== GON4L (GON-4-like protein) in Homo sapiens ==

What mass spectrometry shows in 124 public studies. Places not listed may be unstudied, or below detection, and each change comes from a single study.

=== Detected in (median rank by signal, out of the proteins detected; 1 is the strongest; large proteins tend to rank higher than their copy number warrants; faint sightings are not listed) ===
- NCI-H929 cells  rank 760 of 8500 (1 study)
- JJN-3 cells  rank 1300 of 8400 (1 study)
- D283 Med cells  rank 1900 of 9600 (1 study)
- KBM-7 cells  rank 2700 of 7500 (1 study)
- AMO-1 cells  rank 2300 of 5300 (1 study)
- HL-60 cells  rank 2000 of 3800 (1 study)
- RC-K8 cells  rank 2900 of 7800 (1 study)
- OV81.2 cells  rank 3000 of 7200 (1 study)
- OCI-Ly1 cells  rank 3200 of 7900 (1 study)
- T-ALL cells  rank 3200 of 7500 (1 study)
- OVCAR-3 cells  rank 3500 of 8700 (2 studies, 2400 to 4600)
- PC-3 cells  rank 3700 of 9000 (1 study)
- MM.1S cells  rank 3600 of 8300 (1 study)
- OV231 cells  rank 3400 of 7200 (1 study)
- HEK293T cells  rank 3700 of 8100 (9 studies, middle half 3300 to 4600)
- embryoid bodies  rank 4100 of 9500 (1 study)
- PEO1 cells  rank 3300 of 6300 (1 study)
- OPM-2 cells  rank 3800 of 8100 (1 study)
- iPSC-derived neurons  rank 3400 of 6300 (2 studies, 1300 to 5500)
- MAST109 cells  rank 4000 of 8700 (1 study)
- Flp-In T-REx 293 cells  rank 3900 of 8300 (1 study)
- Mast97 cells  rank 4100 of 8700 (1 study)
- THP-1 cells  rank 3400 of 6000 (2 studies, 2600 to 4100)
- HMC3 cells  rank 3900 of 8100 (2 studies, 3700 to 4200)
- KCNR cells  rank 4100 of 8700 (1 study)
- THP-1 macrophages  rank 3800 of 7100 (1 study)
- HaCaT cells (Homo sapiens with Human alphaherpesvirus 1)  rank 3700 of 6600 (1 study)
- NALM-6 cells  rank 4100 of 8100 (1 study)
- NB1 cells  rank 4100 of 8300 (2 studies, 3800 to 4500)
- induced pluripotent stem cells  rank 4000 of 7800 (5 studies, 3200 to 5100)
- HaCaT cells  rank 4100 of 8100 (2 studies, 3500 to 4800)
- HFFF-TERT fibroblasts (Homo sapiens with human cytomegalovirus)  rank 4000 of 7300 (1 study)
- HepG2 cells  rank 4000 of 7200 (2 studies, 1400 to 6600)
- MD55A3 cells  rank 4200 of 7700 (1 study)
- HT-29 cells  rank 4400 of 8300 (2 studies, 3500 to 5300)
- CD4+ T cells  rank 4300 of 7700 (2 studies, 4200 to 4400)
- LP-1 cells  rank 4400 of 8100 (1 study)
- SEM cells  rank 4500 of 8100 (1 study)
- KYSE-270 cells  rank 4500 of 8300 (1 study)
- embryonic stem cells  rank 4800 of 9000 (1 study)
- Jurkat cells  rank 4600 of 8400 (3 studies, 2200 to 4900)
- NCI-H660 cells  rank 5000 of 9500 (1 study)
- K562 cells  rank 4500 of 7900 (6 studies, 3800 to 5700)
- THP-1 macrophages (Homo sapiens with Vaccinia virus)  rank 4300 of 7200 (1 study)
- mesenchymal stem cells  rank 4100 of 6300 (1 study)
- MCF7 cells  rank 4700 of 8300 (5 studies, 3700 to 5200)
- lymphoma cell lines  rank 5000 of 9100 (1 study)
- RKO cells  rank 4400 of 7000 (1 study)
- SUM159PT cells  rank 4300 of 6800 (2 studies, 3700 to 5000)
- SH-SY5Y cells  rank 4900 of 8700 (5 studies, 3300 to 5000)
- HFFF-TERT fibroblasts (Homo sapiens with Human betaherpesvirus 5)  rank 4600 of 7800 (1 study)
- A375 cells  rank 5000 of 9000 (1 study)
- prostate cancer cells  rank 4900 of 8400 (2 studies, 3900 to 5800)
- NCI-H2030 cells  rank 4200 of 6200 (1 study)
- U2OS cells  rank 5100 of 8700 (3 studies, 4500 to 5600)
- KM12 cells  rank 4500 of 6700 (1 study)
- urothelial cells  rank 4800 of 7500 (1 study)
- Merkel cell carcinoma xenograft tumor (Homo sapiens with Mus musculus)  rank 5700 of 11000 (1 study)
- cultured breast cell line  rank 4600 of 6900 (1 study)
- urothelial cells (Homo sapiens with BK polyomavirus)  rank 4800 of 7500 (1 study)
- fibroblasts (Homo sapiens with Human betaherpesvirus 5)  rank 4600 of 6900 (1 study)
- LNCaP cells  rank 5400 of 8800 (1 study)
- COR-L24 cells  rank 5300 of 8500 (1 study)
- HCT116 cells  rank 5700 of 9900 (2 studies, 5400 to 6100)
- PANC-1 cells  rank 5400 of 8600 (1 study)
- melanoma cells  rank 5100 of 7400 (1 study)
- MCF7 and T47D cells  rank 5100 of 7400 (1 study)
- MDA-MB-231 cells  rank 5200 of 7700 (1 study)
- HEK293 cells  rank 5700 of 9000 (4 studies, 4400 to 7100)
- 1321N1 cells  rank 6200 of 11000 (1 study)
- ARPE-19 cells  rank 5500 of 8300 (1 study)
- foreskin fibroblasts  rank 5700 of 9000 (1 study)
- A549 cells  rank 5500 of 8100 (3 studies, 5000 to 5700)
- SU.86.86 cells  rank 5400 of 7900 (1 study)
- Huh7 cells  rank 6300 of 10000 (2 studies, 6100 to 6600)
- HT-1080 cells  rank 5900 of 8900 (1 study)
- MDA-MB-468 cells  rank 7000 of 11000 (1 study)
- LS180 cells  rank 7300 of 11000 (1 study)

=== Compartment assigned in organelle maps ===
- nucleus  NCI-H1568 cells, NCI-H1975 cells, NCI-H2009 cells, NCI-H727 cells, Flp-In 293 cells, HEK293 cells
- high-density nucleosol, including ribosome  HCC827 cells, MCF7 cells, NCI-H322 cells, U251 cells

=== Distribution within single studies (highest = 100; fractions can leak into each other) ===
- HCC1599 cells 100, MDA-MB-453 cells 85, HCC1937 cells 75, MDA-MB-468 cells 74, down to HCC2157 cells 53
- induced pluripotent stem cells 100, HT-29 cells 87, RKO cells 56
- fractions of HEK293T cells: REEP5-positive ER membrane vesicles 100, microsomes 33, whole 20
- fractions of HEK293T cells: SEC61b-positive ER membrane vesicles 100, microsomes 35, whole 14

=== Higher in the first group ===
- human HFFF-TERT fibroblasts | MG132 (from 2 h after infection) vs no MG132, in vaccinia virus infection at 12 h | 1.7x (n=3)
- human IMR90 lung fibroblasts | 8 uM Bortezomib (4 h) vs untreated, senescent cells | 1.7x (n=4)
- human KOLF2.1J iPSCs differentiated into neurons in culture | day 14 of neuronal differentiation vs undifferentiated iPSCs | 2.2x (n=5)
- human KOLF2.1J iPSCs differentiated into neurons in culture | day 21 of neuronal differentiation vs undifferentiated iPSCs | 2.2x (n=5)
- human KOLF2.1J iPSCs differentiated into neurons in culture | day 28 of neuronal differentiation vs undifferentiated iPSCs | 2.7x (n=5)
- human MDA-MB-468 breast cancer cells | CD44 siRNA knockdown vs control | 1.7x (n=3)
- human SKOV3-IP1 ovarian cancer cells | 500 nM decitabine vs untreated | 2.3x (n=3)

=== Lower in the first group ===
- human A549 lung carcinoma cells | cisplatin vs dimethylformamide vehicle | 1.5x (n=5)
- human Calu-3 cells | SARS-CoV-2 infection (24 h) vs mock | 1.5x (n=3)
- human HT29 colorectal cancer cells | PHD2 and GSTP1 double knockout vs control | 1.6x (n=3)
- induced hepatocytes differentiated from human iPSCs in culture vs human induced pluripotent stem cells | induced hepatocytes vs iPSCs, both control | quantified only in iPSC control (n=5)
- H9 human embryonic stem cells differentiating into induced neurons by NGN2 induction | day 2 vs day 0 of neuronal differentiation | 1.6x (n=2)
- H9 human embryonic stem cells differentiating into induced neurons by NGN2 induction | day 4 vs day 0 of neuronal differentiation | 1.5x (n=2)
- H9 human embryonic stem cells differentiating into induced neurons by NGN2 induction | day 6 vs day 0 of neuronal differentiation | 1.4x (n=2)
- H9 human embryonic stem cells differentiating into induced neurons by NGN2 induction | day 8 vs day 0 of neuronal differentiation | 1.7x (n=2); this study has 2 more such comparisons
- human iPSC-derived cells carrying doxycycline-inducible NGN2, cultured feeder-free | day 7 of neuronal induction vs undifferentiated iPSCs | 2.3x (n=3)
- human iPSC-derived cells carrying doxycycline-inducible NGN2, cultured feeder-free | day 14 of neuronal induction vs undifferentiated iPSCs | 2x (n=3)
- human iPSC-derived cardiomyocytes | day 60 vs day 5 of maturation, wild type | quantified only in WT day 5 (n=3)
- human induced pluripotent stem cells differentiated into keratinocytes in culture | day 17 of differentiation vs day 0 | 2x (n=5)
- human NGN3-inducible iPSC-derived neurons (NGN3m line) differentiated in culture | day 5 vs day 0 of doxycycline-induced NGN3 differentiation | 1.5x (n=3)
- human Ff-I01 iPSCs differentiated into hepatocyte-like cells in 2D culture | day 21 of differentiation vs day 0 iPSCs | 2.2x (n=3)
- human LNCaP prostate cancer cells vs human RWPE-1 benign prostate epithelial cells | LNCaP prostate cancer cells vs benign RWPE-1 cells, both in MEM | quantified only in RWPE-1 MEM (n=3)
- human LNCaP cells | compound T (48 h) vs DMSO | 1.8x (n=3)
- human MCF7 breast cancer cells | STARD7 shRNA knockdown vs control shRNA | 2.2x (n=3)
- human MDA-MB-231 breast cancer cells | palbociclib (7 days) vs DMSO, in serum-containing medium | 2x (n=2)
- human MDA-MB-231 breast cancer cells | palbociclib (7 days) vs DMSO, serum-free medium for the last 24 h | 1.8x (n=3)
- human MDA-MB-231 triple-negative breast cancer cells | radioresistant vs parental (radiosensitive) | 2.3x (n=3)
- human PANC-1 pancreatic cancer cells | RMC-7977 (168 h) vs DMSO | 1.8x (n=3)
- human PaTu-8988T pancreatic cancer cells | 5 uM brequinar (24 h) vs DMSO | 1.3x (n=3)
- human PC3 cells | compound T (48 h) vs DMSO | 2.1x (n=3)
- human SH-SY5Y neuroblastoma cells | differentiation for 10 days vs undifferentiated, wild type | 1.6x (n=3)
- PMA-differentiated human THP-1 macrophages | MVA infection (12 h) vs mock-infected (12 h) | 1.5x (n=2)
- PMA-differentiated human THP-1 macrophages | MVA infection with cytosine arabinoside (12 h) vs mock-infected (12 h) | 1.4x (n=2)
- human U1 promonocytic cells latently infected with HIV-1 | prostratin vs untreated | 1.3x (n=3)
- human U2OS cells | EL133 vs DMSO | 1.8x (n=4)

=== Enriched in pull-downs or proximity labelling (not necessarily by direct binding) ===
- streptavidin BioID pull-downs from human HEK293 T-REx Flp-In cells | BirA*-CAPAM pull-down vs BirA* alone | 31x (n=3)
- streptavidin BioID pull-downs from human HEK293 T-REx Flp-In cells | BirA*-CAPAM pull-down vs NLS-BirA* | 53x (n=3)
- streptavidin pull-downs from human HEK293T cells transiently expressing BirA* fusion proteins | BirA*-CoREST1 pull-down vs BirA*-NLS | 2x (n=3)
- streptavidin pull-downs from human HEK293T cells transiently expressing BirA* fusion proteins | BirA*-PHF21A pull-down vs BirA*-NLS | 3.8x (n=3)
- streptavidin pull-downs of biotinylated proteins from human RKO cells expressing TurboID-TRIM52 vs streptavidin pull-downs of biotinylated proteins from human RKO cells expressing TurboID-EGFP | TurboID-TRIM52 pull-down vs TurboID-EGFP pull-down, both untreated | quantified only in TRIM52 untreated (n=3)
- streptavidin pull-downs of biotinylated proteins from human RKO cells expressing TurboID-TRIM52 vs streptavidin pull-downs of biotinylated proteins from human RKO cells expressing TurboID-EGFP | TurboID-TRIM52 pull-down vs TurboID-EGFP pull-down, both with epoxomicin | 5x (n=3)
- immunoprecipitates from human U2OS cells | anti-SUMO2/3 IP vs control IgG IP, in SENP3 knockout cells | quantified only in KO SUMO2/3 IP (n=3)
- streptavidin pull-downs from human U2OS Flp-In T-REx cells expressing TurboID fusions, induced with tetracycline for 24 h | TurboID-Δ133p53β pull-down vs TurboID alone | 2.1x (n=3)

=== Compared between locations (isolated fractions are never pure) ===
- Homo sapiens | foreskin fibroblasts vs H9 embryonic stem cells | 1.5x lower (n=3)
- Homo sapiens HEK293F cells | nuclear fraction vs cytoplasmic fraction | quantified only in nucleus input (n=4)
- human HEK293T cells expressing cleavable epitope-tagged REEP5 | microsomes vs cell lysate | 1.5x higher (n=3)
- human HEK293T cells expressing cleavable epitope-tagged SEC61b | microsomes vs cell lysate | 2.3x higher (n=3)
- Homo sapiens | RKO cells vs iPSCs | 1.8x lower (n=3)

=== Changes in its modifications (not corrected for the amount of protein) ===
- S1255 phosphorylation (Q3T8J9): human BL-2 Burkitt lymphoma cells | 30 min anti-IgM stimulation vs unstimulated, both with DMSO solvent | 1.5x higher (n=2)
- S1255 phosphorylation (Q3T8J9): human PANC-1 pancreatic carcinoma cells | vvDD-IL2 vaccinia virus infection vs mock | 1.4x lower (n=4)
- S1255 phosphorylation (Q3T8J9): human RPE-1 retinal pigment epithelial cells | DYRK1A(WT)-SFB overexpression vs parental | 1.8x lower (n=4)
- S1255 phosphorylation (Q3T8J9): human RPE-1 retinal pigment epithelial cells | kinase-dead DYRK1A(K188R)-SFB vs wild-type DYRK1A-SFB overexpression | 1.6x higher (n=4)
- S1255 phosphorylation (Q3T8J9): human pluripotent stem cells differentiating into cerebral organoids | 4 days vs 0 min of differentiation | 1.4x higher (n=4)
- S1268 phosphorylation (Q3T8J9): human SU-DHL-4 cells | additional 10% serum (10 min) vs untreated | 2.5x higher (n=4)
- S1384 phosphorylation (Q3T8J9): human retinal pigment epithelial cells | okadaic acid vs untreated | 1.5x lower (n=3)
- S1895 and/or S1896 phosphorylation (Q3T8J9): human SH-SY5Y neuroblastoma cells, serum-starved for 4 h | insulin (10 nM, 15 min) vs unstimulated | 1.7x lower (n=5)
- S1896 phosphorylation (Q3T8J9): human OVCAR5 ovarian cancer cells | cisplatin for 24 h vs untreated, V5-CT45 cells | quantified only in CT45 cisplatin 24h (n=4)
- S2053 phosphorylation (Q3T8J9): human BL-2 Burkitt lymphoma cells | 30 min anti-IgM stimulation vs unstimulated, both with DMSO solvent | 1.3x lower (n=2)
- S2053 phosphorylation (Q3T8J9): human MIA PaCa-2 cells | 10% serum (10 min) vs untreated | 3.6x lower (n=4)
- S2053 phosphorylation (Q3T8J9): human pancreatic ductal adenocarcinoma cells | copanlisib (24 h) vs vehicle control (24 h) | 2.2x lower (n=3)
- S2053 phosphorylation (Q3T8J9): human pluripotent stem cells differentiating into cerebral organoids | 4 days vs 0 min of differentiation | 2.2x lower (n=4)
- S2053 phosphorylation (Q3T8J9): human pluripotent stem cells differentiating into cerebral organoids | 8 days vs 0 min of differentiation | 2.4x lower (n=4)
- S2053 phosphorylation (Q3T8J9): human SW837 colorectal cancer cells | MRTX1257 (24 h) vs DMSO | 1.4x lower (n=4)
- S2097 phosphorylation (Q3T8J9): human SU-DHL-4 cells | additional 10% serum (10 min) vs untreated | 51x lower (n=4)
- S2097 and/or T2106 phosphorylation (Q3T8J9): human BL-2 Burkitt lymphoma cells | 30 min anti-IgM stimulation vs unstimulated, both with DMSO solvent | 1.4x lower (n=2)
- S346 phosphorylation (Q3T8J9): human cardiac myocytes (HCM) in culture | 10% serum (10 min) vs untreated | 25x lower (n=4)
- S346 phosphorylation (Q3T8J9): human NCI-H358 lung cancer cells | MRTX1257 (24 h) vs DMSO | 2.2x lower (n=4)
- S346 phosphorylation (Q3T8J9): human pancreatic ductal adenocarcinoma cells | copanlisib plus subasumstat (24 h) vs vehicle control (24 h) | 1.7x lower (n=3)